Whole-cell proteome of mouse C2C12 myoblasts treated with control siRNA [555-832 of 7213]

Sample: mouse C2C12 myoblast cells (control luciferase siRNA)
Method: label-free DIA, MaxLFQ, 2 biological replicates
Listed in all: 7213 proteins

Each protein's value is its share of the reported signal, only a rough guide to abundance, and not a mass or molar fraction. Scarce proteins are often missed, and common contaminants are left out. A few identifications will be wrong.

555. H2ac4/H2ac25/Hist1h2af/…, Histone H2A type 1-B  0.038%
556. Mapk3, Mitogen-activated protein kinase 3  0.038%
557. Hk2, Hexokinase-2  0.038%
558. Crocc, Rootletin  0.038%
559. Psmd4, 26S proteasome non-ATPase regulatory subunit 4  0.038%
560. Arpc1b, Actin-related protein 2/3 complex subunit 1B  0.038%
561. Ugp2, UTP--glucose-1-phosphate uridylyltransferase  0.038%
562. Yars1, Tyrosine--tRNA ligase, cytoplasmic  0.038%
563. Gss, Glutathione synthetase  0.038%
564. Fkbp2, Peptidyl-prolyl cis-trans isomerase FKBP2  0.038%
565. Myg1, MYG1 exonuclease  0.038%
566. Tars1, Threonine--tRNA ligase 1, cytoplasmic  0.037%
567. Hint1, Adenosine 5'-monophosphoramidase HINT1  0.037%
568. Fkbp4, Peptidyl-prolyl cis-trans isomerase FKBP4  0.037%
569. Psma2, Proteasome subunit alpha type-2  0.037%
570. Psmd3, 26S proteasome non-ATPase regulatory subunit 3  0.037%
571. Sub1, Activated RNA polymerase II transcriptional coactivator p15  0.037%
572. Atic, Bifunctional purine biosynthesis protein ATIC  0.037%
573. Eif3j1, Eukaryotic translation initiation factor 3 subunit J-A  0.037%
574. Psmd12, 26S proteasome non-ATPase regulatory subunit 12  0.037%
575. Ppp2cb, Serine/threonine-protein phosphatase 2A catalytic subunit beta isoform  0.037%
576. Rps17, Small ribosomal subunit protein eS17  0.037%
577. Rsu1, Ras suppressor protein 1  0.037%
578. Lta4h, Leukotriene A-4 hydrolase  0.036%
579. Cpne2, Copine-2  0.036%
580. Akr1a1, Aldo-keto reductase family 1 member A1  0.036%
581. Pdhb, Pyruvate dehydrogenase E1 component subunit beta, mitochondrial  0.036%
582. Lamtor3, Ragulator complex protein LAMTOR3  0.036%
583. Lrp1, Prolow-density lipoprotein receptor-related protein 1  0.036%
584. Aldh3a1, Aldehyde dehydrogenase, dimeric NADP-preferring  0.036%
585. Fdps, Farnesyl pyrophosphate synthase  0.036%
586. Kars1, Lysine--tRNA ligase  0.036%
587. Psmb5, Proteasome subunit beta type-5  0.036%
588. Gsta4, Glutathione S-transferase A4  0.036%
589. Pdha1, Pyruvate dehydrogenase E1 component subunit alpha, somatic form, mitochondrial  0.036%
590. Tecr, Very-long-chain enoyl-CoA reductase  0.036%
591. Snrpa, U1 small nuclear ribonucleoprotein A  0.036%
592. Hdlbp, Vigilin  0.036%
593. Pdcd6ip, Programmed cell death 6-interacting protein  0.036%
594. Ilk, Scaffold protein ILK  0.036%
595. Ganab, Neutral alpha-glucosidase AB  0.036%
596. Ppp2r5d, Serine/threonine-protein phosphatase 2A 56 kDa regulatory subunit  0.035%
597. Sgpl1, Sphingosine-1-phosphate lyase 1  0.035%
598. Txnl1, Thioredoxin-like protein 1  0.035%
599. Npepps, Puromycin-sensitive aminopeptidase  0.035%
600. Acly, ATP-citrate synthase  0.035%
601. Vps26a, Vacuolar protein sorting-associated protein 26A  0.035%
602. Stmn1, Stathmin  0.035%
603. Ddb1, DNA damage-binding protein 1  0.035%
604. Nasp, Nuclear autoantigenic sperm protein  0.035%
605. Hprt1, Hypoxanthine-guanine phosphoribosyltransferase  0.035%
606. Atp6v1a, V-type proton ATPase catalytic subunit A  0.035%
607. Ephx1, Epoxide hydrolase 1  0.034%
608. Zyx, Zyxin  0.034%
609. Dnaja1, DnaJ homolog subfamily A member 1  0.034%
610. Baiap2, BAR/IMD domain-containing adapter protein 2  0.034%
611. Matr3, Matrin-3  0.034%
612. Hm13, Signal peptide peptidase  0.034%
613. Calu, Calumenin  0.034%
614. Ctnna1, Catenin alpha-1  0.034%
615. Por, NADPH--cytochrome P450 reductase  0.034%
616. Ybx3, Y-box-binding protein 3  0.034%
617. Ola1, Obg-like ATPase 1  0.034%
618. Lmnb1, Lamin-B1  0.034%
619. Eif3f, Eukaryotic translation initiation factor 3 subunit F  0.034%
620. Hyou1, Hypoxia up-regulated protein 1  0.034%
621. Pdlim5, PDZ and LIM domain protein 5  0.034%
622. Sec61g, Protein transport protein Sec61 subunit gamma  0.033%
623. Hdac1, Histone deacetylase 1  0.033%
624. Pacsin2, Protein kinase C and casein kinase substrate in neurons protein 2  0.033%
625. Sptan1, Spectrin alpha chain, non-erythrocytic 1  0.033%
626. Prkaca, cAMP-dependent protein kinase catalytic subunit alpha  0.033%
627. Csnk2a1, Casein kinase II subunit alpha  0.033%
628. Ube2d2, Ubiquitin-conjugating enzyme E2 D2  0.033%
629. Crip1, Cysteine-rich protein 1  0.033%
630. Anxa8, Annexin A8  0.033%
631. Sec13, Protein SEC13 homolog  0.033%
632. Atp5mf, ATP synthase F(0) complex subunit f, mitochondrial  0.033%
633. Psmb2, Proteasome subunit beta type-2  0.033%
634. Sf3b1, Splicing factor 3B subunit 1  0.033%
635. Tkt, Transketolase  0.033%
636. Psmd2, 26S proteasome non-ATPase regulatory subunit 2  0.033%
637. Gna11, Guanine nucleotide-binding protein subunit alpha-11  0.033%
638. Cast, Calpastatin  0.033%
639. Apex1, DNA repair nuclease/redox regulator APEX1  0.033%
640. Ahsa1, Activator of 90 kDa heat shock protein ATPase homolog 1  0.033%
641. Sucla2, Succinate--CoA ligase [ADP-forming] subunit beta, mitochondrial  0.033%
642. Txndc17, Thioredoxin domain-containing protein 17  0.032%
643. Gaa, Lysosomal alpha-glucosidase  0.032%
644. Ctsz, Cathepsin Z  0.032%
645. Etf1, Eukaryotic peptide chain release factor subunit 1  0.032%
646. Sh3glb1, Endophilin-B1  0.032%
647. Eloc, Elongin-C  0.032%
648. Sri, Sorcin  0.032%
649. Cep104, Centrosomal protein of 104 kDa  0.032%
650. Tpm2, Tropomyosin beta chain  0.032%
651. Mvp, Major vault protein  0.032%
652. Arf4, ADP-ribosylation factor 4  0.032%
653. Scarb2, Lysosome membrane protein 2  0.032%
654. Nfix, Nuclear factor 1 X-type  0.032%
655. Scpep1, Retinoid-inducible serine carboxypeptidase  0.032%
656. Ppa1, Inorganic pyrophosphatase  0.032%
657. Esyt2, Extended synaptotagmin-2  0.032%
658. Dctn1, Dynactin subunit 1  0.031%
659. Abcf2, ATP-binding cassette sub-family F member 2  0.031%
660. Cnn2, Calponin-2  0.031%
661. Rras2, Ras-related protein R-Ras2  0.031%
662. Uqcrc2, Cytochrome b-c1 complex subunit 2, mitochondrial  0.031%
663. Mybbp1a, Myb-binding protein 1A  0.031%
664. Psmd5, 26S proteasome non-ATPase regulatory subunit 5  0.031%
665. Cat, Catalase  0.031%
666. Fn1, Fibronectin  0.031%
667. Psmd1, 26S proteasome non-ATPase regulatory subunit 1  0.031%
668. Sord, Sorbitol dehydrogenase  0.031%
669. Slc25a12, Electrogenic aspartate/glutamate antiporter SLC25A12, mitochondrial  0.031%
670. Hnrnph2, Heterogeneous nuclear ribonucleoprotein H2  0.031%
671. Akr1b8, Aldose reductase-related protein 2  0.03%
672. Khdrbs1, KH domain-containing, RNA-binding, signal transduction-associated protein 1  0.03%
673. Rbmx, RNA-binding motif protein, X chromosome  0.03%
674. Me2, NAD-dependent malic enzyme, mitochondrial  0.03%
675. Gba1, Lysosomal acid glucosylceramidase  0.03%
676. S100a6, Protein S100-A6  0.03%
677. Ssr4, Translocon-associated protein subunit delta  0.03%
678. Nsdhl, Sterol-4-alpha-carboxylate 3-dehydrogenase, decarboxylating  0.03%
679. Rpl37a, Large ribosomal subunit protein eL43  0.03%
680. Ptgr1, Prostaglandin reductase 1  0.03%
681. Rangap1, Ran GTPase-activating protein 1  0.029%
682. Hsph1, Heat shock protein 105 kDa  0.029%
683. Acot13, Acyl-coenzyme A thioesterase 13  0.029%
684. Arl8b, ADP-ribosylation factor-like protein 8B  0.029%
685. Dpp3, Dipeptidyl peptidase 3  0.029%
686. Rcc1, Regulator of chromosome condensation  0.029%
687. Sptbn1, Spectrin beta chain, non-erythrocytic 1  0.029%
688. Dhx9, ATP-dependent RNA helicase A  0.029%
689. Actbl2, Beta-actin-like protein 2  0.029%
690. Csde1, Cold shock domain-containing protein E1  0.029%
691. Cfl2, Cofilin-2  0.029%
692. Sfxn1, Sideroflexin-1  0.029%
693. Sdhb, Succinate dehydrogenase [ubiquinone] iron-sulfur subunit, mitochondrial  0.029%
694. Mpdu1, Mannose-P-dolichol utilization defect 1 protein  0.029%
695. Immt, MICOS complex subunit Mic60  0.029%
696. Ppid, Peptidyl-prolyl cis-trans isomerase D  0.029%
697. Rbm8a, RNA-binding protein 8A  0.029%
698. Blmh, Bleomycin hydrolase  0.029%
699. Mesd, LRP chaperone MESD  0.028%
700. Ap2a1, AP-2 complex subunit alpha-1  0.028%
701. Acadvl, Very long-chain specific acyl-CoA dehydrogenase, mitochondrial  0.028%
702. Steap3, Metalloreductase STEAP3  0.028%
703. Arhgap1, Rho GTPase-activating protein 1  0.028%
704. Mob1b/Mob1a, MOB kinase activator 1B  0.028%
705. Atp5mg, ATP synthase F(0) complex subunit g, mitochondrial  0.028%
706. Gls, Glutaminase kidney isoform, mitochondrial  0.028%
707. Map1lc3b, Microtubule-associated protein 1 light chain 3 beta  0.028%
708. Ftl1, Ferritin light chain 1  0.028%
709. Tmem43, Transmembrane protein 43  0.028%
710. Mtdh, Protein LYRIC  0.028%
711. Flii, Protein flightless-1 homolog  0.028%
712. Capza1, F-actin-capping protein subunit alpha-1  0.028%
713. Snx3, Sorting nexin-3  0.028%
714. Tpp2, Tripeptidyl-peptidase 2  0.028%
715. Tsn, Translin  0.028%
716. Rab18, Ras-related protein Rab-18  0.028%
717. Aip, AH receptor-interacting protein  0.027%
718. Rtn3, Reticulon-3  0.027%
719. Tnpo1, Transportin-1  0.027%
720. Mfge8, Lactadherin  0.027%
721. Mlec, Malectin  0.027%
722. Galk1, Galactokinase  0.027%
723. Tm9sf3, Transmembrane 9 superfamily member 3  0.027%
724. Nup93, Nuclear pore complex protein Nup93  0.027%
725. Psap, Prosaposin  0.027%
726. Prmt5, Protein arginine N-methyltransferase 5  0.027%
727. Nup155, Nuclear pore complex protein Nup155  0.027%
728. Ndufs3, NADH dehydrogenase [ubiquinone] iron-sulfur protein 3, mitochondrial  0.027%
729. Ruvbl2, RuvB-like 2  0.027%
730. Atp6v1c1, V-type proton ATPase subunit C 1  0.027%
731. Bcat1, Branched-chain-amino-acid aminotransferase, cytosolic  0.027%
732. Impa1, Inositol monophosphatase 1  0.027%
733. Sugt1, Protein SGT1 homolog  0.027%
734. Lims1, LIM and senescent cell antigen-like-containing domain protein 1  0.027%
735. Cdk1, Cyclin-dependent kinase 1  0.027%
736. Lbr, Delta(14)-sterol reductase LBR  0.027%
737. Aldh18a1, Delta-1-pyrroline-5-carboxylate synthase  0.027%
738. Tmed5, Transmembrane emp24 domain-containing protein 5  0.027%
739. Eif3h, Eukaryotic translation initiation factor 3 subunit H  0.027%
740. Pitpna, Phosphatidylinositol transfer protein alpha isoform  0.027%
741. Spr, Sepiapterin reductase  0.027%
742. Hdgf, Hepatoma-derived growth factor  0.027%
743. Anxa11, Annexin A11  0.027%
744. Ca3, Carbonic anhydrase 3  0.027%
745. Caprin1, Caprin-1  0.026%
746. Atp2b1, Plasma membrane calcium-transporting ATPase 1  0.026%
747. Gcn1, Stalled ribosome sensor GCN1  0.026%
748. Klc1, Kinesin light chain 1  0.026%
749. Nln, Neurolysin, mitochondrial  0.026%
750. Scaf8, SR-related and CTD-associated factor 8  0.026%
751. Rtcb, RNA-splicing ligase RtcB homolog  0.026%
752. Slc25a24, Mitochondrial adenyl nucleotide antiporter SLC25A24  0.026%
753. Ywhaq, 14-3-3 protein theta  0.026%
754. Mif, Macrophage migration inhibitory factor  0.026%
755. Dnpep, Aspartyl aminopeptidase  0.026%
756. Stub1, E3 ubiquitin-protein ligase CHIP  0.026%
757. Nmt1, Glycylpeptide N-tetradecanoyltransferase 1  0.026%
758. Nipsnap3b, Protein NipSnap homolog 3B  0.026%
759. Cyc1, Cytochrome c1, heme protein, mitochondrial  0.026%
760. Pmm2, Phosphomannomutase 2  0.026%
761. Cox4i1, Cytochrome c oxidase subunit 4 isoform 1, mitochondrial  0.026%
762. Lman2, Vesicular integral-membrane protein VIP36  0.026%
763. Rala, Ras-related protein Ral-A  0.026%
764. Dctn2, Dynactin subunit 2  0.026%
765. Aimp1, Aminoacyl tRNA synthase complex-interacting multifunctional protein 1  0.026%
766. Lonp1, Lon protease homolog, mitochondrial  0.026%
767. Rab35, Ras-related protein Rab-35  0.026%
768. Parp1, Poly [ADP-ribose] polymerase 1  0.026%
769. Hnrnpll, Heterogeneous nuclear ribonucleoprotein L-like  0.026%
770. Rbm39, RNA-binding protein 39  0.026%
771. Ak3, GTP:AMP phosphotransferase AK3, mitochondrial  0.026%
772. Vapb, Vesicle-associated membrane protein-associated protein B  0.026%
773. Dnm2, Dynamin-2  0.026%
774. Me1, NADP-dependent malic enzyme  0.026%
775. Txndc5, Thioredoxin domain-containing protein 5  0.026%
776. Farsb, Phenylalanine--tRNA ligase beta subunit  0.026%
777. Plpbp, Pyridoxal phosphate homeostasis protein  0.026%
778. Cdc37, Hsp90 co-chaperone Cdc37  0.026%
779. Qdpr, Dihydropteridine reductase  0.026%
780. Fkbp3, Peptidyl-prolyl cis-trans isomerase FKBP3  0.026%
781. Mcm2, DNA replication licensing factor MCM2  0.025%
782. Atp6v1e1, V-type proton ATPase subunit E 1  0.025%
783. Mpp1, 55 kDa erythrocyte membrane protein  0.025%
784. Sec11a, Signal peptidase complex catalytic subunit SEC11A  0.025%
785. Asah1, Acid ceramidase  0.025%
786. Ufd1, Ubiquitin recognition factor in ER-associated degradation protein 1  0.025%
787. Tppp3, Tubulin polymerization-promoting protein family member 3  0.025%
788. FAM120A, Constitutive coactivator of PPAR-gamma-like protein 1  0.025%
789. Qars1, Glutamine--tRNA ligase  0.025%
790. Ckap5, Cytoskeleton-associated protein 5  0.025%
791. Ndufs8, NADH dehydrogenase [ubiquinone] iron-sulfur protein 8, mitochondrial  0.025%
792. Lrpprc, Leucine-rich PPR motif-containing protein, mitochondrial  0.025%
793. Raly, RNA-binding protein Raly  0.025%
794. Eif4a3, Eukaryotic initiation factor 4A-III  0.025%
795. Calm1, Calmodulin-1  0.025%
796. Decr1, 2,4-dienoyl-CoA reductase [(3E)-enoyl-CoA-producing], mitochondrial  0.025%
797. Hpcal1, Hippocalcin-like protein 1  0.025%
798. Sdha, Succinate dehydrogenase [ubiquinone] flavoprotein subunit, mitochondrial  0.025%
799. Idi1, Isopentenyl-diphosphate Delta-isomerase 1  0.025%
800. Luc7l2, Putative RNA-binding protein Luc7-like 2  0.025%
801. Eftud2, 116 kDa U5 small nuclear ribonucleoprotein component  0.025%
802. Impdh2, Inosine-5'-monophosphate dehydrogenase 2  0.024%
803. Emd, Emerin  0.024%
804. Ptpa, Serine/threonine-protein phosphatase 2A activator  0.024%
805. Nolc1, Nucleolar and coiled-body phosphoprotein 1  0.024%
806. Vapa, Vesicle-associated membrane protein-associated protein A  0.024%
807. Csrp2, Cysteine and glycine-rich protein 2  0.024%
808. Nars1, Asparagine--tRNA ligase, cytoplasmic  0.024%
809. Bag6, Large proline-rich protein BAG6  0.024%
810. Gdi1, Rab GDP dissociation inhibitor alpha  0.024%
811. Ckb, Creatine kinase B-type  0.024%
812. Samhd1, Deoxynucleoside triphosphate triphosphohydrolase SAMHD1  0.024%
813. Eif5b, Eukaryotic translation initiation factor 5B  0.024%
814. Bzw2, eIF5-mimic protein 1  0.024%
815. Eif5, Eukaryotic translation initiation factor 5  0.024%
816. Magoh/Magohb, Protein mago nashi homolog  0.024%
817. Psmd8, 26S proteasome non-ATPase regulatory subunit 8  0.024%
818. Gnb1, Guanine nucleotide-binding protein G(I)/G(S)/G(T) subunit beta-1  0.024%
819. Atxn10, Ataxin-10  0.024%
820. Pafah1b3, Platelet-activating factor acetylhydrolase IB subunit alpha1  0.024%
821. Anpep, Aminopeptidase N  0.024%
822. Pdcl3, Phosducin-like protein 3  0.024%
823. Eif3g, Eukaryotic translation initiation factor 3 subunit G  0.024%
824. Tor1aip1, Torsin-1A-interacting protein 1  0.024%
825. Slc25a11, Mitochondrial 2-oxoglutarate/malate carrier protein  0.024%
826. Sqstm1, Sequestosome-1  0.024%
827. Ndufa10, NADH dehydrogenase [ubiquinone] 1 alpha subcomplex subunit 10, mitochondrial  0.024%
828. Prkcsh, Glucosidase 2 subunit beta  0.024%
829. Cpne1, Copine-1  0.024%
830. Reep5, Receptor expression-enhancing protein 5  0.023%
831. Ppic, Peptidyl-prolyl cis-trans isomerase C  0.023%
832. Lman1, Protein ERGIC-53  0.023%